# LMXM_29_2580 Reticulon-like protein, Leishmania mexicana [E9B128]

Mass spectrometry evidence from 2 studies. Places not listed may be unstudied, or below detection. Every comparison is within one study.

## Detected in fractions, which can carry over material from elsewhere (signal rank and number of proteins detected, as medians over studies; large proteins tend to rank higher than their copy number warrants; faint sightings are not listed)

  metacyclic promastigotes, flagella (Leishmania amazonensis with Leishmania mexicana with Leishmania infantum); #1400 of 9100 (1 study)

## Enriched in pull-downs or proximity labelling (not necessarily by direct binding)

  probe 1 pull-down vs DMSO no-probe control, in live Leishmania mexicana promastigotes, streptavidin pull-down after click-chemistry labelling: 2.4× (n=2)
  probe 2 pull-down vs DMSO no-probe control, in live Leishmania mexicana promastigotes, streptavidin pull-down after click-chemistry labelling: 2.8× (n=2)